Title: Eif1ad15 (Eukaryotic translation initiation factor 4C) in Mus musculus

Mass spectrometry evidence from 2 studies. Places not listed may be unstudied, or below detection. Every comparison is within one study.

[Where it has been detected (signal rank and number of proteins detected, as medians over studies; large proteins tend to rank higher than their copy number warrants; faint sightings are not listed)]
- embryonic stem cells | #3700 of 7200 (1 study)
- embryonic fibroblasts | #3900 of 6400 (1 study)

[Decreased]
- 48 h of epiblast-like cell induction vs untreated — mouse embryonic stem cells (E14TG2a) differentiated towards epiblast-like cells — 5.1x (n=4)
- 72 h of epiblast-like cell induction vs untreated — mouse embryonic stem cells (E14TG2a) differentiated towards epiblast-like cells — 8.4x (n=4)